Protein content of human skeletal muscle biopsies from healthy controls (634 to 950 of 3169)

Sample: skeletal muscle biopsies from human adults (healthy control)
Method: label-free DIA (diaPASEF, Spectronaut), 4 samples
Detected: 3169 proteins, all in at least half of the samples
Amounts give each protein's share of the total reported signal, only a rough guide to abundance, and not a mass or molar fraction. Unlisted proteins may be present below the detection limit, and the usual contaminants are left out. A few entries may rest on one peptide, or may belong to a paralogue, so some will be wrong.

ENO2 (Gamma-enolase) [P09104]: 91 ppm; ANK1 (Ankyrin-1) [P16157]: 90 ppm; IGHA1 (Immunoglobulin heavy constant alpha 1) [P01876]: 90 ppm; ANXA4 (Annexin A4) [P09525]: 90 ppm; RPS3A (Small ribosomal subunit protein eS1) [P61247]: 90 ppm; TNS1 (Tensin-1) [A0A494C067]: 90 ppm; B2M (Beta-2-microglobulin) [P61769]: 89 ppm; KTN1 (Kinectin) [Q86UP2]: 89 ppm; FARSB (Phenylalanine--tRNA ligase beta subunit) [Q9NSD9]: 89 ppm; UQCRQ (Cytochrome b-c1 complex subunit 8) [O14949]: 89 ppm; COPS4 (COP9 signalosome complex subunit 4) [Q9BT78]: 88 ppm; CAP1 (Adenylyl cyclase-associated protein 1) [Q01518]: 88 ppm; CAMK2A (Calcium/calmodulin-dependent protein kinase type II subunit alpha) [Q9UQM7]: 88 ppm; DNAJB4 (DnaJ homolog subfamily B member 4) [Q9UDY4]: 88 ppm; JPH2 (Junctophilin-2) [Q9BR39]: 87 ppm; RPLP1 (Large ribosomal subunit protein P1) [P05386]: 87 ppm; RPS16 (Small ribosomal subunit protein uS9) [P62249]: 87 ppm; NT5C1A (Cytosolic 5'-nucleotidase 1A) [Q9BXI3]: 87 ppm; KIF5B (Kinesin-1 heavy chain) [P33176]: 87 ppm; OXSR1 (Serine/threonine-protein kinase OSR1) [O95747]: 86 ppm; TIMM50 (Mitochondrial import inner membrane translocase subunit TIM50) [Q3ZCQ8]: 86 ppm; PSMB1 (Proteasome subunit beta type-1) [P20618]: 86 ppm; CSTB (Cystatin-B) [P04080]: 86 ppm; MTX2 (Metaxin-2) [O75431]: 85 ppm; DNAJA2 (DnaJ homolog subfamily A member 2) [O60884]: 85 ppm; PDIA6 (Protein disulfide-isomerase A6) [Q15084]: 85 ppm; DIABLO (Diablo IAP-binding mitochondrial protein) [Q9NR28]: 84 ppm; PSMA1 (Proteasome subunit alpha type-1) [P25786]: 84 ppm; THBS4 (Thrombospondin-4) [P35443]: 84 ppm; HSDL2 (Hydroxysteroid dehydrogenase-like protein 2) [Q6YN16]: 84 ppm.
FTL (Ferritin light chain) [P02792]: 83 ppm; PLS3 (Plastin-3) [P13797]: 83 ppm; ERAP1 (Endoplasmic reticulum aminopeptidase 1) [Q9NZ08]: 82 ppm; AKR1A1 (Aldo-keto reductase family 1 member A1) [P14550]: 82 ppm; SNTA1 (Alpha-1-syntrophin) [Q13424]: 82 ppm; XRCC5 (X-ray repair cross-complementing protein 5) [P13010]: 82 ppm; IDH1 (Isocitrate dehydrogenase [NADP] cytoplasmic) [O75874]: 81 ppm; BCL2L13 (Bcl-2-like protein 13) [Q9BXK5]: 81 ppm; PPP1R3A (Protein phosphatase 1 regulatory subunit 3A) [Q16821]: 81 ppm; ANXA3 (Annexin A3) [P12429]: 81 ppm; S100A11 (Protein S100-A11) [P31949]: 81 ppm; DCTN2 (Dynactin subunit 2) [Q13561]: 81 ppm; JSRP1 (Junctional sarcoplasmic reticulum protein 1) [Q96MG2]: 81 ppm; POTEI (POTE ankyrin domain family member I) [P0CG38]: 81 ppm; GC (Vitamin D-binding protein) [P02774]: 80 ppm; TNC (Tenascin) [P24821]: 80 ppm; ESYT1 (Extended synaptotagmin-1) [Q9BSJ8]: 80 ppm; HIBCH (3-hydroxyisobutyryl-CoA hydrolase, mitochondrial) [Q6NVY1]: 80 ppm; IGKV4-1 (Immunoglobulin kappa variable 4-1) [P06312]: 80 ppm; FABP4 (Fatty acid-binding protein, adipocyte) [P15090]: 79 ppm; C1QBP (Complement component 1 Q subcomponent-binding protein, mitochondrial) [Q07021]: 79 ppm; DDT (D-dopachrome decarboxylase) [P30046]: 78 ppm; UBE2V2 (Ubiquitin-conjugating enzyme E2 variant 2) [Q15819]: 78 ppm; DNM1L (Dynamin-1-like protein) [O00429]: 78 ppm; TMEM43 (Transmembrane protein 43) [Q9BTV4]: 78 ppm; ERP29 (Endoplasmic reticulum resident protein 29) [P30040]: 77 ppm; SMPX (Small muscular protein) [Q9UHP9]: 77 ppm; PABPC4 (Polyadenylate-binding protein 4) [Q13310]: 77 ppm; COPS2 (COP9 signalosome complex subunit 2) [P61201]: 76 ppm; SORBS1 (Sorbin and SH3 domain-containing protein 1) [Q9BX66]: 76 ppm.
ACTR3 (Actin-related protein 3) [P61158]: 76 ppm; RPL13 (Large ribosomal subunit protein eL13) [P26373]: 76 ppm; PDCD5 (Programmed cell death protein 5) [O14737]: 76 ppm; NAP1L1 (Nucleosome assembly protein 1-like 1) [P55209]: 76 ppm; PFN2 (Profilin-2) [P35080]: 76 ppm; DDX3X (RNA helicase) [A0A0D9SF53]: 76 ppm; CCT6A (T-complex protein 1 subunit zeta) [P40227]: 76 ppm; CSE1L (Exportin-2) [P55060]: 75 ppm; HP1BP3 (Heterochromatin protein 1-binding protein 3) [Q5SSJ5]: 75 ppm; HSPB3 (Heat shock protein beta-3) [Q12988]: 75 ppm; ERLIN2 (Erlin-2) [O94905]: 75 ppm; FXR1 (RNA-binding protein FXR1) [P51114]: 75 ppm; DAG1 (Dystroglycan 1) [Q14118]: 75 ppm; PAFAH1B2 (Platelet-activating factor acetylhydrolase IB subunit alpha2) [P68402]: 75 ppm; PLCD4 (1-phosphatidylinositol 4,5-bisphosphate phosphodiesterase delta-4) [Q9BRC7]: 75 ppm; GPX1 (Glutathione peroxidase 1) [P07203]: 74 ppm; CMPK1 (UMP-CMP kinase) [P30085]: 74 ppm; RTRAF (RNA transcription, translation and transport factor protein) [Q9Y224]: 74 ppm; EIF3C (Eukaryotic translation initiation factor 3 subunit C) [Q99613]: 74 ppm; SEPTIN2 (Septin-2) [Q15019]: 74 ppm; PRKAA2 (5'-AMP-activated protein kinase catalytic subunit alpha-2) [P54646]: 73 ppm; SAMM50 (Sorting and assembly machinery component 50 homolog) [Q9Y512]: 73 ppm; PSMA2 (Proteasome subunit alpha type-2) [P25787]: 73 ppm; ARHGDIA (Rho GDP-dissociation inhibitor 1) [P52565]: 73 ppm; TWF2 (Twinfilin-2) [Q6IBS0]: 73 ppm; ALDH7A1 (Alpha-aminoadipic semialdehyde dehydrogenase) [P49419]: 73 ppm; ANK3 (Ankyrin-3) [Q12955]: 73 ppm; DUSP3 (Dual specificity protein phosphatase 3) [P51452]: 73 ppm; CACNB1 (Voltage-dependent L-type calcium channel subunit beta-1) [Q02641]: 73 ppm; HMGB1 (High mobility group protein B1) [P09429]: 73 ppm.
DCTN1 (Dynactin subunit 1) [Q14203]: 72 ppm; CCT7 (T-complex protein 1 subunit eta) [Q99832]: 72 ppm; OPA1 (Dynamin-like GTPase OPA1, mitochondrial) [O60313]: 72 ppm; SNTB1 (Beta-1-syntrophin) [Q13884]: 72 ppm; CUL5 (Cullin-5) [Q93034]: 71 ppm; CALU (Calumenin) [O43852]: 71 ppm; NIPSNAP3B (Protein NipSnap homolog 3B) [Q9BS92]: 71 ppm; ENDOD1 (Endonuclease domain-containing 1 protein) [O94919]: 71 ppm; RPN2 (Dolichyl-diphosphooligosaccharide--protein glycosyltransferase subunit 2) [P04844]: 71 ppm; PSMA6 (Proteasome subunit alpha type-6) [P60900]: 70 ppm; PSMD6 (26S proteasome non-ATPase regulatory subunit 6) [Q15008]: 70 ppm; MRPS7 (Small ribosomal subunit protein uS7m) [Q9Y2R9]: 70 ppm; NEXN (Nexilin) [Q0ZGT2]: 70 ppm; RPL23A (Large ribosomal subunit protein uL23) [P62750]: 70 ppm; EIF5 (Eukaryotic translation initiation factor 5) [P55010]: 70 ppm; TMEM38A (Trimeric intracellular cation channel type A) [Q9H6F2]: 70 ppm; COQ6 (Ubiquinone biosynthesis monooxygenase COQ6, mitochondrial) [Q9Y2Z9]: 69 ppm; PSMD13 (26S proteasome non-ATPase regulatory subunit 13) [Q9UNM6]: 69 ppm; RPS2 (Small ribosomal subunit protein uS5) [P15880]: 69 ppm; HSD17B10 (3-hydroxyacyl-CoA dehydrogenase type-2) [Q99714]: 69 ppm; TXNL1 (Thioredoxin-like protein 1) [O43396]: 69 ppm; RPL7A (Large ribosomal subunit protein eL8) [P62424]: 69 ppm; SERPINC1 (Antithrombin-III) [P01008]: 68 ppm; PALLD (Palladin) [Q8WX93]: 68 ppm; AKR1C1 (Aldo-keto reductase family 1 member C1) [Q04828]: 68 ppm; PSMC6 (26S proteasome regulatory subunit 10B) [P62333]: 68 ppm; EMILIN1 (EMILIN-1) [Q9Y6C2]: 68 ppm; PSMD8 (26S proteasome non-ATPase regulatory subunit 8) [P48556]: 68 ppm; TOMM70 (Mitochondrial import receptor subunit TOM70) [O94826]: 68 ppm; MAPT (Microtubule-associated protein tau) [P10636]: 68 ppm.
CRKL (Crk-like protein) [P46109]: 67 ppm; ACTG2 (Actin, gamma-enteric smooth muscle) [P63267]: 67 ppm; MATR3 (Matrin-3) [P43243]: 67 ppm; RAB2A (Ras-related protein Rab-2A) [P61019]: 67 ppm; SEC11A (Signal peptidase complex catalytic subunit SEC11A) [P67812]: 67 ppm; PSMD3 (26S proteasome non-ATPase regulatory subunit 3) [O43242]: 66 ppm; HHATL (Protein-cysteine N-palmitoyltransferase HHAT-like protein) [Q9HCP6]: 66 ppm; AK2 (Adenylate kinase 2, mitochondrial) [P54819]: 66 ppm; GLRX (Glutaredoxin-1) [P35754]: 65 ppm; RSU1 (Ras suppressor protein 1) [Q15404]: 65 ppm; ARHGAP1 (Rho GTPase-activating protein 1) [Q07960]: 65 ppm; GRB2 (Growth factor receptor-bound protein 2) [P62993]: 65 ppm; UGGT1 (UDP-glucose:glycoprotein glucosyltransferase 1) [Q9NYU2]: 65 ppm; MPST (3-mercaptopyruvate sulfurtransferase) [P25325]: 64 ppm; SYNCRIP (Heterogeneous nuclear ribonucleoprotein Q) [O60506]: 64 ppm; S100A4 (Protein S100-A4) [P26447]: 64 ppm; LIMCH1 (LIM and calponin homology domains-containing protein 1) [G5EA03]: 64 ppm; NAMPT (Nicotinamide phosphoribosyltransferase) [P43490]: 64 ppm; CORO6 (Coronin-6) [Q6QEF8]: 64 ppm; PSMC5 (26S proteasome regulatory subunit 8) [P62195]: 64 ppm; H3C1 (Histone H3.1) [P68431]: 64 ppm; VARS1 (Valine--tRNA ligase) [P26640]: 64 ppm; PRKCSH (Glucosidase 2 subunit beta) [P14314]: 64 ppm; TRIP10 (Cdc42-interacting protein 4) [Q15642]: 63 ppm; RPL9 (Large ribosomal subunit protein uL6) [P32969]: 63 ppm; CDH13 (Cadherin-13) [P55290]: 63 ppm; LACTB (Serine beta-lactamase-like protein LACTB, mitochondrial) [P83111]: 63 ppm; ARPC4 (Actin-related protein 2/3 complex subunit 4) [P59998]: 63 ppm; UBE2L3 (Ubiquitin-conjugating enzyme E2 L3) [P68036]: 63 ppm; DNM2 (Dynamin-2) [P50570]: 63 ppm.
PA2G4 (Proliferation-associated protein 2G4) [Q9UQ80]: 63 ppm; S100A6 (Protein S100-A6) [P06703]: 63 ppm; HNRNPR (Heterogeneous nuclear ribonucleoprotein R) [O43390]: 62 ppm; RPL12 (Large ribosomal subunit protein uL11) [P30050]: 62 ppm; DHRS7C (Dehydrogenase/reductase SDR family member 7C) [A6NNS2]: 62 ppm; QARS1 (Glutamine--tRNA ligase) [P47897]: 62 ppm; ENDOG (Endonuclease G, mitochondrial) [Q14249]: 62 ppm; UCHL3 (Ubiquitin carboxyl-terminal hydrolase isozyme L3) [P15374]: 62 ppm; TIMM44 (Mitochondrial import inner membrane translocase subunit TIM44) [O43615]: 62 ppm; ADH1B (All-trans-retinol dehydrogenase [NAD(+)] ADH1B) [P00325]: 62 ppm; PPP1R7 (Protein phosphatase 1 regulatory subunit 7) [Q15435]: 62 ppm; PRMT6 (Protein arginine N-methyltransferase 6) [Q96LA8]: 62 ppm; NDUFS4 (NADH dehydrogenase [ubiquinone] iron-sulfur protein 4, mitochondrial) [O43181]: 61 ppm; FAH (Fumarylacetoacetase) [P16930]: 61 ppm; UQCR11 (Cytochrome b-c1 complex subunit 10) [O14957]: 61 ppm; APOO (MICOS complex subunit MIC26) [Q9BUR5]: 61 ppm; STIM1 (STIM1L) [G0XQ39]: 61 ppm; GBP1 (Guanylate-binding protein 1) [P32455]: 61 ppm; CAPZA1 (F-actin-capping protein subunit alpha-1) [P52907]: 61 ppm; CHCHD3 (MICOS complex subunit MIC19) [Q9NX63]: 61 ppm; GNB1 (Guanine nucleotide-binding protein G(I)/G(S)/G(T) subunit beta-1) [P62873]: 61 ppm; RPL14 (Large ribosomal subunit protein eL14) [P50914]: 61 ppm; BZW2 (eIF5-mimic protein 1) [Q9Y6E2]: 61 ppm; F13A1 (Coagulation factor XIII A chain) [P00488]: 61 ppm; SSBP1 (Single-stranded DNA-binding protein, mitochondrial) [Q04837]: 60 ppm; EIF4G1 (Eukaryotic translation initiation factor 4 gamma 1) [Q04637]: 60 ppm; NDUFB1 (NADH dehydrogenase [ubiquinone] 1 beta subcomplex subunit 1) [O75438]: 60 ppm; EHD4 (EH domain-containing protein 4) [Q9H223]: 60 ppm; NPM1 (Nucleophosmin) [P06748]: 60 ppm; PDAP1 (28 kDa heat- and acid-stable phosphoprotein) [Q13442]: 60 ppm.
SPR (Sepiapterin reductase) [P35270]: 60 ppm; SERPINH1 (Serpin H1) [P50454]: 60 ppm; DDX17 (Probable ATP-dependent RNA helicase DDX17) [Q92841]: 59 ppm; ACSL3 (Fatty acid CoA ligase Acsl3) [O95573]: 59 ppm; CD63 (CD63 antigen) [P08962]: 59 ppm; ATP5PF (ATP synthase peripheral stalk subunit F6, mitochondrial) [P18859]: 59 ppm; RARS1 (Arginine--tRNA ligase, cytoplasmic) [P54136]: 59 ppm; PSMB6 (Proteasome subunit beta type-6) [P28072]: 59 ppm; TUBB2B (Tubulin beta-2B chain) [Q9BVA1]: 59 ppm; DTNA (Dystrobrevin alpha) [Q9Y4J8]: 58 ppm; CAVIN4 (Caveolae-associated protein 4) [Q5BKX8]: 58 ppm; GSTT2B (Glutathione S-transferase theta-2B) [P0CG30]: 58 ppm; TINAGL1 (Tubulointerstitial nephritis antigen-like) [Q9GZM7]: 58 ppm; CNN1 (Calponin-1) [P51911]: 58 ppm; TPPP3 (Tubulin polymerization-promoting protein family member 3) [Q9BW30]: 58 ppm; CAB39 (Calcium-binding protein 39) [Q9Y376]: 58 ppm; FECH (Ferrochelatase, mitochondrial) [P22830]: 58 ppm; MAPK12 (Mitogen-activated protein kinase 12) [P53778]: 57 ppm; ASS1 (Argininosuccinate synthase) [P00966]: 57 ppm; SUCLG1 (Succinate--CoA ligase [ADP/GDP-forming] subunit alpha, mitochondrial) [P53597]: 57 ppm; PHKG1 (Phosphorylase b kinase gamma catalytic chain, skeletal muscle/heart isoform) [Q16816]: 57 ppm; PTPA (Serine/threonine-protein phosphatase 2A activator) [Q15257]: 57 ppm; ILK (Scaffold protein ILK) [Q13418]: 57 ppm; GSTT1 (Glutathione S-transferase theta-1) [P30711]: 57 ppm; DGLUCY (D-glutamate cyclase, mitochondrial) [Q7Z3D6]: 57 ppm; ATP6V1B2 (V-type proton ATPase subunit B, brain isoform) [P21281]: 57 ppm; KARS1 (Lysine--tRNA ligase) [Q15046]: 57 ppm; NOL3 (Nucleolar protein 3) [O60936]: 57 ppm; COQ5 (2-methoxy-6-polyprenyl-1,4-benzoquinol methylase, mitochondrial) [Q5HYK3]: 57 ppm; HBA2 (HCG1745306, isoform CRA_a) [G3V1N2]: 56 ppm.
ABLIM2 (Actin-binding LIM protein 2) [Q6H8Q1]: 56 ppm; FBLN5 (Fibulin-5) [Q9UBX5]: 56 ppm; RPS10-NUDT3 (RPS10-NUDT3 readthrough) [A0A1W2PQS6]: 56 ppm; GET3 (ATPase GET3) [O43681]: 56 ppm; CD36 (Platelet glycoprotein 4) [P16671]: 56 ppm; OTUB1 (Ubiquitin thioesterase OTUB1) [Q96FW1]: 56 ppm; DHRS7B (Dehydrogenase/reductase SDR family member 7B) [Q6IAN0]: 56 ppm; PSMC1 (26S proteasome regulatory subunit 4) [P62191]: 55 ppm; APOE (Apolipoprotein E) [P02649]: 55 ppm; GLOD4 (Glyoxalase domain-containing protein 4) [Q9HC38]: 55 ppm; PDIA4 (Protein disulfide-isomerase A4) [P13667]: 55 ppm; COL12A1 (Collagen alpha-1(XII) chain) [Q99715]: 55 ppm; RPL17 (Large ribosomal subunit protein uL22) [P18621]: 55 ppm; ACOT9 (Acyl-coenzyme A thioesterase 9, mitochondrial) [Q9Y305]: 55 ppm; NAXE (NAD(P)H-hydrate epimerase) [Q8NCW5]: 55 ppm; MYOCD (Myocardin) [Q8IZQ8]: 55 ppm; ACP1 (Low molecular weight phosphotyrosine protein phosphatase) [P24666]: 55 ppm; UQCR10 (Cytochrome b-c1 complex subunit 9) [Q9UDW1]: 55 ppm; ECI2 (Enoyl-CoA delta isomerase 2) [O75521]: 55 ppm; RPS14 (Small ribosomal subunit protein uS11) [P62263]: 55 ppm; BSG (Basigin) [P35613]: 55 ppm; PLIN1 (Perilipin-1) [O60240]: 54 ppm; AKR7A2 (Aflatoxin B1 aldehyde reductase member 2) [O43488]: 54 ppm; GALM (Galactose mutarotase) [Q96C23]: 54 ppm; PRR33 (Proline-rich protein 33) [A0A1W2PPC1]: 54 ppm; PSMD7 (26S proteasome non-ATPase regulatory subunit 7) [P51665]: 54 ppm; MYH10 (Myosin-10) [P35580]: 54 ppm; ATP1A1 (Sodium/potassium-transporting ATPase subunit alpha-1) [P05023]: 54 ppm; TRDN (Triadin) [Q13061]: 54 ppm; RAD23B (UV excision repair protein RAD23 homolog B) [P54727]: 54 ppm.
SYPL2 (Synaptophysin-like protein 2) [Q5VXT5]: 54 ppm; TRAP1 (Heat shock protein 75 kDa, mitochondrial) [Q12931]: 54 ppm; PITRM1 (Presequence protease, mitochondrial) [Q5JRX3]: 54 ppm; KNG1 (Kininogen-1) [P01042]: 54 ppm; HRG (Histidine-rich glycoprotein) [P04196]: 54 ppm; COX6A2 (Cytochrome c oxidase subunit 6A2, mitochondrial) [Q02221]: 54 ppm; CPT2 (Carnitine O-palmitoyltransferase 2, mitochondrial) [P23786]: 53 ppm; PTGES2 (Prostaglandin E synthase 2) [Q9H7Z7]: 53 ppm; IMPDH2 (Inosine-5'-monophosphate dehydrogenase 2) [H0Y4R1]: 53 ppm; ALDH6A1 (Methylmalonate-semialdehyde/malonate-semialdehyde dehydrogenase [acylating], mitochondrial) [Q02252]: 53 ppm; NDUFS6 (NADH dehydrogenase [ubiquinone] iron-sulfur protein 6, mitochondrial) [O75380]: 53 ppm; FERMT2 (Fermitin family homolog 2) [Q96AC1]: 53 ppm; GSR (Glutathione reductase, mitochondrial) [P00390]: 53 ppm; CYB5B (Cytochrome b5 type B) [O43169]: 53 ppm; TKT (Transketolase) [P29401]: 53 ppm; RPS6 (Small ribosomal subunit protein eS6) [P62753]: 53 ppm; CAMK2G (Calcium/calmodulin-dependent protein kinase type II subunit gamma) [Q13555]: 53 ppm; APOOL (MICOS complex subunit MIC27) [Q6UXV4]: 53 ppm; ITGB1 (Integrin beta-1) [P05556]: 53 ppm; LMOD2 (Leiomodin-2) [Q6P5Q4]: 52 ppm; ADH5 (Alcohol dehydrogenase class-3) [P11766]: 52 ppm; RPL24 (Large ribosomal subunit protein eL24) [P83731]: 52 ppm; DHRS7 (Dehydrogenase/reductase SDR family member 7) [Q9Y394]: 52 ppm; FBP1 (Fructose-1,6-bisphosphatase 1) [P09467]: 52 ppm; HSPB8 (Heat shock protein beta-8) [Q9UJY1]: 52 ppm; YWHAB (14-3-3 protein beta/alpha) [P31946]: 52 ppm; PPA1 (Inorganic pyrophosphatase) [Q15181]: 52 ppm; ATP1B1 (Sodium/potassium-transporting ATPase subunit beta-1) [P05026]: 52 ppm; PGD (6-phosphogluconate dehydrogenase, decarboxylating) [P52209]: 52 ppm; SGCB (Beta-sarcoglycan) [Q16585]: 51 ppm.
RPL27 (Large ribosomal subunit protein eL27) [P61353]: 51 ppm; RPL15 (Large ribosomal subunit protein eL15) [P61313]: 51 ppm; GCN1 (Stalled ribosome sensor GCN1) [Q92616]: 51 ppm; PSMB3 (Proteasome subunit beta type-3) [P49720]: 51 ppm; PPP1CB (Serine/threonine-protein phosphatase PP1-beta catalytic subunit) [P62140]: 51 ppm; ASAH1 (Acid ceramidase) [Q13510]: 51 ppm; SND1 (Staphylococcal nuclease domain-containing protein 1) [Q7KZF4]: 51 ppm; TXNDC5 (Thioredoxin domain-containing protein 5) [Q8NBS9]: 51 ppm; PVALB (Parvalbumin alpha) [P20472]: 51 ppm; ITGA7 (Integrin alpha-7) [Q13683]: 51 ppm; PSMA3 (Proteasome subunit alpha type-3) [P25788]: 51 ppm; RAP1B (Ras-related protein Rap-1b) [P61224]: 51 ppm; PSMB4 (Proteasome subunit beta type-4) [P28070]: 51 ppm; SERPINF1 (Pigment epithelium-derived factor) [P36955]: 51 ppm; TST (Thiosulfate sulfurtransferase) [Q16762]: 50 ppm; H2AC21 (Histone H2A type 2-B) [Q8IUE6]: 50 ppm; DPP3 (Dipeptidyl peptidase 3) [Q9NY33]: 50 ppm; EIF3B (Eukaryotic translation initiation factor 3 subunit B) [P55884]: 50 ppm; DNPEP (Aspartyl aminopeptidase) [Q9ULA0]: 50 ppm; NPLOC4 (Nuclear protein localization protein 4 homolog) [Q8TAT6]: 50 ppm; NDUFAB1 (Acyl carrier protein, mitochondrial) [O14561]: 50 ppm; TRIM54 (Tripartite motif-containing protein 54) [Q9BYV2]: 50 ppm; LMAN1 (Protein ERGIC-53) [P49257]: 50 ppm; ITIH2 (Inter-alpha-trypsin inhibitor heavy chain H2) [P19823]: 50 ppm; NIT2 (Omega-amidase NIT2) [Q9NQR4]: 50 ppm; MAPRE2 (Microtubule-associated protein RP/EB family member 2) [Q15555]: 49 ppm; FIS1 (Mitochondrial fission 1 protein) [Q9Y3D6]: 49 ppm; TTR (Transthyretin) [P02766]: 49 ppm; ART3 (Ecto-ADP-ribosyltransferase 3) [Q13508]: 49 ppm; MAPK1 (Mitogen-activated protein kinase 1) [P28482]: 49 ppm.
ALDH5A1 (Succinate-semialdehyde dehydrogenase, mitochondrial) [P51649]: 49 ppm; DUSP26 (Dual specificity protein phosphatase 26) [Q9BV47]: 48 ppm; GSTK1 (Glutathione S-transferase kappa 1) [Q9Y2Q3]: 48 ppm; RPS12 (Small ribosomal subunit protein eS12) [P25398]: 48 ppm; PSMA4 (Proteasome subunit alpha type-4) [P25789]: 48 ppm; PHPT1 (14 kDa phosphohistidine phosphatase) [Q9NRX4]: 48 ppm; PSMD12 (26S proteasome non-ATPase regulatory subunit 12) [O00232]: 48 ppm; CSRP1 (Cysteine and glycine-rich protein 1) [P21291]: 48 ppm; CAND1 (Cullin-associated NEDD8-dissociated protein 1) [Q86VP6]: 48 ppm; GDI1 (Rab GDP dissociation inhibitor alpha) [P31150]: 47 ppm; CUL3 (Cullin-3) [Q13618]: 47 ppm; OCIAD1 (OCIA domain-containing protein 1) [Q9NX40]: 47 ppm; PANK4 (4'-phosphopantetheine phosphatase) [Q9NVE7]: 47 ppm; CLIC5 (Chloride intracellular channel protein 5) [Q9NZA1]: 47 ppm; EIF3L (Eukaryotic translation initiation factor 3 subunit L) [Q9Y262]: 47 ppm; H6PD (GDH/6PGL endoplasmic bifunctional protein) [O95479]: 46 ppm; UFD1 (Ubiquitin recognition factor in ER-associated degradation protein 1) [Q92890]: 46 ppm.